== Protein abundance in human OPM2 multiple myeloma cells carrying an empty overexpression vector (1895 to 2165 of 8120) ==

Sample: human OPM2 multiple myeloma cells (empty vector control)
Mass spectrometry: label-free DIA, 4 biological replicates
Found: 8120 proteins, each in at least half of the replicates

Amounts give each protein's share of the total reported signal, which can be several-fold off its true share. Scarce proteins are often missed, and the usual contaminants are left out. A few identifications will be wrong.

SYMPK | 66 ppm
SEC63 | 66 ppm
PNPO | 66 ppm
IK | 66 ppm
NFKBIB | 66 ppm
IFI16 | 66 ppm
FRG1 | 66 ppm
BIN2 | 66 ppm
CTR9 | 66 ppm
SFXN2 | 66 ppm
DDI2 | 65 ppm
TSN | 65 ppm
MPST | 65 ppm
LRRK1 | 65 ppm
ZC3H4 | 65 ppm
POLD3 | 65 ppm
KDM2A | 65 ppm
IKZF1 | 65 ppm
SMAD1 | 65 ppm
CLUH | 65 ppm
ENY2 | 65 ppm
PPP6C | 65 ppm
F13A1 | 65 ppm
DNMT1 | 65 ppm
RAI1 | 65 ppm
TMED5 | 65 ppm
THOC2 | 65 ppm
RPE | 65 ppm
SEC11C | 65 ppm
TERF2IP | 65 ppm
PPCS | 65 ppm
CHAMP1 | 65 ppm
TMA16 | 64 ppm
TUT4 | 64 ppm
FRK | 64 ppm
NDUFA7 | 64 ppm
ACOX1 | 64 ppm
FAM111A | 64 ppm
CD70 | 64 ppm
METAP2 | 64 ppm
SLC25A6 | 64 ppm
CTNNBL1 | 64 ppm
RRP9 | 64 ppm
RNF114 | 64 ppm
DNAJC7 | 64 ppm
VPS41 | 64 ppm
NSD3 | 64 ppm
AP1S1 | 64 ppm
ICAM3 | 64 ppm
CNOT9 | 64 ppm
NUP133 | 63 ppm
AQR | 63 ppm
RASAL3 | 63 ppm
SNRNP27 | 63 ppm
CHMP5 | 63 ppm
SEC61A1 | 63 ppm
TMEM109 | 63 ppm
RTF2 | 63 ppm
PCMT1 | 63 ppm
SEC22B | 63 ppm
CERS2 | 63 ppm
TMX2 | 63 ppm
LSM12 | 63 ppm
DPP9 | 63 ppm
MCCC2 | 63 ppm
XPOT | 63 ppm
HDHD5 | 63 ppm
TIMM50 | 63 ppm
TNKS1BP1 | 63 ppm
MYO6 | 62 ppm
PPP1R8 | 62 ppm
PDXDC1 | 62 ppm
ADK | 62 ppm
GATAD2A | 62 ppm
PDCD11 | 62 ppm
NME3 | 62 ppm
PPIG | 62 ppm
SBNO1 | 62 ppm
PRKD2 | 62 ppm
DUS3L | 62 ppm
GALNT2 | 62 ppm
TOMM70 | 62 ppm
KHDRBS3 | 62 ppm
GLG1 | 62 ppm
PRKAA1 | 62 ppm
SLTM | 62 ppm
BCKDHA | 62 ppm
SMS | 62 ppm
TIMM8B | 62 ppm
PUM3 | 62 ppm
KIF2A | 62 ppm
NUP58 | 62 ppm
SDHAF2 | 62 ppm
FAHD2A | 62 ppm
GEMIN5 | 62 ppm
HPCAL1 | 62 ppm
NUP160 | 62 ppm
DDX27 | 62 ppm
LAMTOR2 | 62 ppm
ARFGEF2 | 62 ppm
WAS | 62 ppm
ANKRD11 | 62 ppm
THOC7 | 62 ppm
ABHD10 | 62 ppm
PDS5B | 61 ppm
RBM26 | 61 ppm
MSH2 | 61 ppm
LPXN | 61 ppm
SLC44A1 | 61 ppm
FTL | 61 ppm
PBDC1 | 61 ppm
ELP3 | 61 ppm
ERI1 | 61 ppm
MVB12A | 61 ppm
UTP4 | 61 ppm
APPL1 | 61 ppm
ATP1B3 | 61 ppm
BABAM2 | 61 ppm
RNF126 | 61 ppm
SUCLA2 | 61 ppm
RP2 | 61 ppm
CUL2 | 61 ppm
CISD2 | 61 ppm
LIG1 | 61 ppm
NUP43 | 61 ppm
GTF2F1 | 61 ppm
RALA | 61 ppm
STUB1 | 61 ppm
VAT1 | 61 ppm
HLA-DPB1 | 61 ppm
BPNT2 | 61 ppm
HSPBP1 | 61 ppm
YRDC | 61 ppm
SEC24D | 61 ppm
SHMT1 | 61 ppm
GLYR1 | 60 ppm
ISOC2 | 60 ppm
MICAL1 | 60 ppm
PDE3B | 60 ppm
KPNA1 | 60 ppm
CHMP4A | 60 ppm
PSME3IP1 | 60 ppm
CHD1L | 60 ppm
RBM22 | 60 ppm
SLC25A10 | 60 ppm
HSBP1 | 60 ppm
MAP1LC3B2/MAP1LC3B | 60 ppm
UBXN6 | 60 ppm
TOMM34 | 60 ppm
NUP37 | 60 ppm
FAIM | 60 ppm
RUNX3 | 60 ppm
TFCP2 | 60 ppm
RIOX2 | 60 ppm
ERGIC1 | 60 ppm
RPP30 | 59 ppm
GABPA | 59 ppm
TMEM263 | 59 ppm
UBLCP1 | 59 ppm
POU2AF1 | 59 ppm
THOC5 | 59 ppm
GLRX | 59 ppm
ARHGEF10L | 59 ppm
ARL6IP4 | 59 ppm
NXF1 | 59 ppm
NSDHL | 59 ppm
DDX50 | 59 ppm
ATG9A | 59 ppm
IVNS1ABP | 59 ppm
TSC2 | 59 ppm
VPS36 | 59 ppm
NDUFS8 | 59 ppm
PDCD2L | 59 ppm
CASP8 | 59 ppm
COX20 | 59 ppm
EML2 | 59 ppm
ARID2 | 59 ppm
H3-3A | 59 ppm
CDK5RAP3 | 59 ppm
WTAP | 59 ppm
BIRC6 | 59 ppm
DCUN1D1 | 59 ppm
SCFD1 | 59 ppm
GINS2 | 59 ppm
SH3GL1 | 59 ppm
SFN | 59 ppm
HMGN1 | 58 ppm
SLC35B2 | 58 ppm
GMPPA | 58 ppm
HLA-DPA1 | 58 ppm
CRNKL1 | 58 ppm
LSM5 | 58 ppm
SCML2 | 58 ppm
PARN | 58 ppm
ABI1 | 58 ppm
CEP85 | 58 ppm
IMP3 | 58 ppm
ADSL | 58 ppm
EML4 | 58 ppm
NPC2 | 58 ppm
UBR4 | 58 ppm
ARFIP2 | 58 ppm
AARSD1 | 58 ppm
PPFIA1 | 58 ppm
SUPT6H | 58 ppm
RBM15 | 58 ppm
XPO7 | 58 ppm
INPPL1 | 58 ppm
MAN1A1 | 58 ppm
LRRC20 | 58 ppm
ERAP1 | 58 ppm
GNPDA2 | 58 ppm
MRI1 | 58 ppm
TSTD1 | 57 ppm
VAV1 | 57 ppm
NELFB | 57 ppm
BCKDHB | 57 ppm
TRMT6 | 57 ppm
NEK9 | 57 ppm
PDF | 57 ppm
WDR36 | 57 ppm
SNX1 | 57 ppm
HIBCH | 57 ppm
IDH3G | 57 ppm
CPSF1 | 57 ppm
NDUFA8 | 57 ppm
PRCC | 57 ppm
WDR5 | 57 ppm
PMPCA | 57 ppm
PITRM1 | 57 ppm
UQCRB | 57 ppm
EIF2B2 | 57 ppm
ACAA1 | 57 ppm
RPS6KA3 | 57 ppm
STAT3 | 57 ppm
EPHX1 | 57 ppm
RNGTT | 57 ppm
PCYT1A | 57 ppm
SRP54 | 57 ppm
NELFA | 57 ppm
NDUFS2 | 57 ppm
LEO1 | 57 ppm
AP3S1 | 57 ppm
TST | 57 ppm
NFYC | 57 ppm
CHTOP | 57 ppm
EIF2B5 | 57 ppm
PML | 57 ppm
COMMD7 | 57 ppm
CMAS | 57 ppm
AFG3L2 | 57 ppm
GFUS | 57 ppm
RAB8B | 57 ppm
STAG2 | 57 ppm
CELSR1 | 57 ppm
NAA80 | 56 ppm
CDK9 | 56 ppm
RANBP9 | 56 ppm
MYOC | 56 ppm
RAP1GDS1 | 56 ppm
PDK1 | 56 ppm
MRPL58 | 56 ppm
SACM1L | 56 ppm
UBE3A | 56 ppm
GMDS | 56 ppm
MCFD2 | 56 ppm
CDC73 | 56 ppm
SEC61B | 56 ppm
RBM42 | 56 ppm
PTPN11 | 56 ppm
DUSP12 | 56 ppm